5573851 – Thioredoxin, Aedes aegypti

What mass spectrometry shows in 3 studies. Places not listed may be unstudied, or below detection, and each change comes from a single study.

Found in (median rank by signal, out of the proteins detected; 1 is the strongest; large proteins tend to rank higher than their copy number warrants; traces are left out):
• Aag-2 cells: rank 75 of 1400 (1 study)
• Aag-2 cells (Aedes aegypti with Chikungunya virus): rank 190 of 1300 (1 study)
• embryo (Aedes aegypti with Wolbachia pipientis): rank 180 of 1000 (1 study)
• testis (Aedes aegypti with Wolbachia pipientis): rank 500 of 2400 (1 study)
• larva: rank 400 of 860 (1 study)